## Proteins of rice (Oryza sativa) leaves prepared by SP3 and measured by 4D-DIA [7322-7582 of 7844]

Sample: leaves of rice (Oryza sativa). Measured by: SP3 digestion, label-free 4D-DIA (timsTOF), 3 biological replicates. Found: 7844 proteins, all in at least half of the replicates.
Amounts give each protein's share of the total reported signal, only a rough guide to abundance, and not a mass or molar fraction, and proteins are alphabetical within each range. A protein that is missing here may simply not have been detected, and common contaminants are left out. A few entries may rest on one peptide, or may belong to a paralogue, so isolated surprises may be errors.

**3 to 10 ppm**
Arginine decarboxylase 1 (ADC1); Alpha-amylase isozyme 3E (AMY1.4); DDE Tnp4 domain-containing protein (B1097D05.32); RRM-containing RNA-binding protein-like (B1272H04.13-2); Beta-amylase 2, chloroplastic (BAMY2); Cytochrome c (CC-1); Cyclin-dependent kinase B2-1 (CDKB2-1); GPCR-type G protein COLD1 (COLD1); Calcium-dependent protein kinase 16 (CPK16); Cryptochrome DASH, chloroplastic/mitochondrial (CRYD); Probable xyloglucan glycosyltransferase 1 (CSLC1); Cytoplasmic tRNA 2-thiolation protein 2 (CTU2); Oryzalexin E synthase (CYP76M6); LRR receptor-like serine/threonine-protein kinase FLS2 (FLS2); ATP-dependent zinc metalloprotease FTSH 4, mitochondrial (FTSH4).
Jasmonoyl--L-amino acid synthetase GH3.3 (GH3.3); Endoglucanase 2 (GLU5); Glutaredoxin-C4, chloroplastic (GRXC4); Probable glucuronosyltransferase GUT1 (GUT1); Probable histidine kinase 5 (HK5); 16.0 kDa heat shock protein, peroxisomal (HSP16.0); Isocitrate lyase (ICL); IAA-amino acid hydrolase ILR1-like 4 (ILL4); Iron-sulfur cluster assembly protein 1 (ISU1); Kinesin-like protein KIN-5C (KIN5C); Expressed protein (LOC_Os11g13870); Os11g0293300 protein (LOC_Os11g18830); Expressed protein (LOC_Os12g27090); Mediator of RNA polymerase II transcription subunit 20 (MED20); Inositol 3-kinase (MIK).
E3 ubiquitin-protein ligase makorin (MKRN); arogenate dehydratase (MTR1); NAD(P)H-quinone oxidoreductase subunit I, chloroplastic (ndhI); NAD(P)H-quinone oxidoreductase subunit M, chloroplastic (ndhM); Probable GTP-binding protein OBGM, mitochondrial (OBGM); non-reducing end alpha-L-arabinofuranosidase (OJ1200_C08.121); MATE efflux protein (OJ1263_E10.7); Cytochrome P450 (OJ1332_C12.113); Protein transport protein SEC23 (OJ1365_D05.6); Os07g0160300 protein (OJ1714_H10.123); rRNA N-glycosylase (Os01g0160800); Probable protein phosphatase 2C 1 (Os01g0164600); Os01g0169900 protein (Os01g0169900); MAR binding filament-like protein 1 (Os01g0180300); DEAD-box ATP-dependent RNA helicase 39 (Os01g0184500).
Acid phosphatase (Os01g0191200); Os01g0218700 protein (Os01g0218700); Os01g0226400 protein (Os01g0226400); H(+)-exporting diphosphatase (Os01g0337500); Os01g0511200 protein (Os01g0511200); DnaJ-like protein (Os01g0556400); Os01g0560200 protein (Os01g0560200); Mannosyltransferase (Os01g0580100); Os01g0595100 protein (Os01g0595100); Os01g0658500 protein (Os01g0658500); CASP-like protein (Os01g0661000); Os01g0716200 protein (Os01g0716200); Os01g0753200 protein (Os01g0753200); Drought-inducible protein 1OS (Os01g0785700); Os01g0794500 protein (Os01g0794500).
Os01g0838900 protein (Os01g0838900); Os01g0847800 protein (Os01g0847800); Os01g0848700 protein (Os01g0848700); Os01g0867600 protein (Os01g0867600); Os01g0908100 protein (Os01g0908100); Os01g0923600 protein (Os01g0923600); Os02g0126600 protein (Os02g0126600); Os02g0130000 protein (Os02g0130000); Os02g0135900 protein (Os02g0135900); Os02g0158900 protein (Os02g0158900); Sm protein F (Os02g0177500); Os02g0192100 protein (Os02g0192100); CASP-like protein 2D1 (Os02g0219900); Os02g0226000 protein (Os02g0226000); Os02g0281150 protein (Os02g0281150).
Flowering-promoting factor 1-like protein 3 (Os02g0460200); Gt-2-related-like (Os02g0516800); Os02g0597800 protein (Os02g0597800); Eukaryotic translation initiation factor isoform 4G-2 (Os02g0611500); Membrane-associated salt-inducible protein like (Os02g0633200); Os02g0697200 protein (Os02g0697200); Glycosyltransferase family 92 protein (Os02g0712500); Os02g0726400 protein (Os02g0726400); H/ACA ribonucleoprotein complex subunit 2 (Os02g0728600); Os02g0728700 protein (Os02g0728700); Os02g0745600 protein (Os02g0745600); Elicitor-inducible protein EIG-J7 (Os02g0753300); Nitrate reductase (Os02g0770800); Os02g0831300 protein (Os02g0831300); Os02g0833400 protein (Os02g0833400).
Os03g0136800 protein (Os03g0136800); Receptor homology region, transmembrane domain- and RING domain-containing protein 1 (Os03g0167500); Os03g0186800 protein (Os03g0186800); Os03g0253500 protein (Os03g0253500); Os03g0262100 protein (Os03g0262100); Cytochrome P450-related protein (Os03g0370900); Os03g0694500 protein (Os03g0694500); Acyl-CoA independent ceramide synthase (Os03g0698900); Cell wall protein (Os03g0788300); Os03g0822900 protein (Os03g0822900); Os04g0129600 protein (Os04g0129600); OSJNBa0095E20.4 protein (Os04g0136700); Os04g0253000 protein (Os04g0253000); Os04g0284900 protein (Os04g0284900); ACT domain-containing protein ACR (Os04g0391500).
Alkaline/neutral invertase (Os04g0409900); mitogen-activated protein kinase kinase kinase (Os04g0437600); Os04g0440000 protein (Os04g0440000); OSJNBa0044K18.21 protein (Os04g0479100); Os04g0574600 protein (Os04g0574600); Vacuolar ATPase assembly integral membrane protein VMA21 homolog (Os04g0612900); Imidazoleglycerol-phosphate dehydratase (Os04g0617800); Os04g0685900 protein (Os04g0685900); Os04g0686300 protein (Os04g0686300); Vacuolar iron transporter homolog 5 (Os04g0686800); Os05g0213100 protein (Os05g0213100); Os05g0272200 protein (Os05g0272200); Os05g0301600 protein (Os05g0301600); Os05g0343400 protein (Os05g0343400); Ferrochelatase-2, chloroplastic (Os05g0361200).
Os05g0363100 protein (Os05g0363100); Os05g0384600 protein (Os05g0384600); Os05g0389500 protein (Os05g0389500); Os05g0393100 protein (Os05g0393100); Os05g0405900 protein (Os05g0405900); LEC14B homolog (Os05g0407200); Os05g0419000 protein (Os05g0419000); Arginyl-tRNA--protein transferase (Os05g0446800); Mediator of RNA polymerase II transcription subunit 13 (Os05g0447580); Glycosyltransferase (Os05g0499800); Putative rRNA methyltransferase (Os05g0567400); Protein WHAT'S THIS FACTOR 1 homolog, chloroplastic (Os05g0571100); Os06g0166900 protein (Os06g0166900); Pantothenate kinase 1 (Os06g0207000); H/ACA ribonucleoprotein complex subunit 2 (Os06g0274200).
Late embryogenesis abundant protein D-34 (Os06g0341300); Os07g0118300 protein (Os07g0118300); Os07g0134400 protein (Os07g0134400); Probable 1-deoxy-D-xylulose-5-phosphate synthase 2, chloroplastic (Os07g0190000); Os07g0268800 protein (Os07g0268800); tRNA wybutosine-synthesizing protein 2/3/4 (Os07g0515000); Os07g0520900 protein (Os07g0520900); Equilibrative nucleoside transporter ENT8 splice variant (Os07g0557100); Os07g0603100 protein (Os07g0603100); alanine transaminase (Os07g0617800); Potassium transporter (Os07g0669700); Copine I-like protein (Os08g0135400); Os08g0180300 protein (Os08g0180300); Bacterial blight-resistance protein Xa1 (Os08g0296600); Os08g0333000 protein (Os08g0333000).
Pre-mRNA cleavage factor Im 25 kDa subunit (Os08g0398800); Cytochrome c oxidase subunit 15(COX15) homolog isoform 1 (Os08g0496000); Os08g0502800 protein (Os08g0502800); Os08g0519800 protein (Os08g0519800); Lipase (Os08g0529800); Os09g0308900 protein (Os09g0308900); Os09g0313600 protein (Os09g0313600); Os09g0315800 protein (Os09g0315800); Os09g0499600 protein (Os09g0499600); Os09g0504000 protein (Os09g0504000); Os09g0558200 protein (Os09g0558200); ATP-dependent helicase ATRX (Os10g0457700); Gamma-lyase (Os10g0517500); GTPase activating protein (Os10g0518100); Terpene cyclase/mutase family member (Os11g0286800).
Os11g0434850 protein (Os11g0434850); Os11g0491400 protein (Os11g0491400); Os11g0526200 protein (Os11g0526200); Os11g0528500 protein (Os11g0528500); Os11g0615200 protein (Os11g0615200); Os11g0650500 protein (Os11g0650500); Acyl-[acyl-carrier-protein] hydrolase (Os11g0659500); Os12g0162900 protein (Os12g0162900); tRNA pseudouridine synthase (Os12g0194800); ATP synthase subunit beta (Os12g0207500); Os12g0226700 protein (Os12g0226700); Os12g0516300 protein (Os12g0516300); Os12g0583400 protein (Os12g0583400); Os12g0618300 protein (Os12g0618300); Thaumatin-like protein (Os12g0629700).
SKP1 component POZ domain-containing protein (OSJNAa0034B05.11); Endoplasmic reticulum oxidoreductin (OSJNBa0027J18.20); Os03g0842900 protein (OSJNBa0032G11.2); Os03g0672900 protein (OSJNBa0035I24.13); Hyaluronan/mRNA-binding protein domain-containing protein (OSJNBa0053E05.13); OSJNBa0085I10.7 protein (OSJNBa0085I10.7); PRA1 family protein (OSJNBa0094F01.3); Os03g0737400 protein (OSJNBb0016H12.23); RRM domain-containing protein (OsJ_00494); Uncharacterized protein (OsJ_01098); 1,3-beta-glucan synthase (OsJ_02087); BRI1-KD interacting protein (OsJ_05791); Protein kinase domain-containing protein (OsJ_06037); Uncharacterized protein (OsJ_06877); Uncharacterized protein (OsJ_07874).
HMG box domain-containing protein (OsJ_07880); DHHA1 domain-containing protein (OsJ_07956); Endoplasmic reticulum transmembrane protein (OsJ_08292); Uncharacterized protein (OsJ_09945); NIF system FeS cluster assembly NifU C-terminal domain-containing protein (OsJ_10617); amino-acid N-acetyltransferase (OsJ_11367); Uncharacterized protein (OsJ_12137); Heat shock protein (OsJ_13248); Uncharacterized protein (OsJ_13460); Pectate lyase (OsJ_13660); AT-hook motif nuclear-localized protein (OsJ_15962); OSJNBa0053K19.25 protein (OsJ_16233); H/ACA ribonucleoprotein complex non-core subunit NAF1 (OsJ_19110); Uncharacterized protein (OsJ_19894); GDP-mannose 4,6-dehydratase (OsJ_20054).
DUF676 domain-containing protein (OsJ_20170); Protein-tyrosine sulfotransferase (OsJ_20196); FKBP12-interacting protein of 37 kDa (OsJ_21344); BolA-like (OsJ_21386); Peroxidase (OsJ_22789); Uncharacterized protein (OsJ_23666); F-actin-capping protein subunit alpha (OsJ_23957); Protein CHROMATIN REMODELING 4 (OsJ_24338); DUF4042 domain-containing protein (OsJ_26064); Mitochondrial pyruvate carrier (OsJ_26980); Nudix hydrolase domain-containing protein (OsJ_27117); Uncharacterized protein (OsJ_27881); Uncharacterized protein (OsJ_27892); Bystin (OsJ_29024); alpha-L-fucosidase (OsJ_30048).
Zinc finger CCCH domain-containing protein 19 (OsJ_30101); FAD-binding FR-type domain-containing protein (OsJ_31068); SET domain-containing protein (OsJ_32096); protein-serine/threonine phosphatase (OsJ_32316); Uncharacterized protein (OsJ_32700); Uncharacterized protein (OsJ_33034); Uncharacterized protein (OsJ_33421); Plant antimicrobial peptide domain-containing protein (OsJ_34455); RNA binding (RRM/RBD/RNP motifs) family protein (OsJ_34896); Hydrophobic seed protein domain-containing protein (OsJ_36060); Diacylglycerol kinase (OsJ_36629); Os07g0249200 protein (P0021G06.107); Brassinosteroid LRR receptor kinase protein (P0039H02.137); Uncharacterized protein (P0425F02.27); Os07g0673400 protein (P0470D12.142-1).
Trehalose 6-phosphate phosphatase (P0479C12.25-1); TOD1/MUCI70 glycosyltransferase-like domain-containing protein (P0481E12.36); Os07g0240600 protein (P0523A04.129); RNA processing factor 1 (P0548D03.36-1); NADH dehydrogenase [ubiquinone] iron-sulfur protein 6, mitochondrial (P0577B11.122); Os01g0635400 protein (P0663E10.38-1); Os01g0217000 protein (P0665D10.3-2); Membrane protein COV-like (P0677H08.9-1); Tetratricopeptide repeat protein 2-like (P0686E09.12); Polyamine oxidase 3 (PAO3); Protein ADP-ribosyltransferase PARP3 (PARP3); Photosystem II reaction center protein H (psbH); Transcription factor RF2a (RF2a); Small ribosomal subunit protein uS19c (rps19-A); Two-component response regulator ORR26 (RR26/RR22/RR24/…).
Exosome complex exonuclease RRP46 homolog (RRP46); SKP1-like protein 20 (SKP20); Protein SUBSTANDARD STARCH GRAIN 4, chloroplastic (SSG4); Transcription factor TGA2.1 (TGA2.1); UDP-glucose 4-epimerase 2 (UGE-2); Alpha-1,3-arabinosyltransferase XAT2 (XAT2).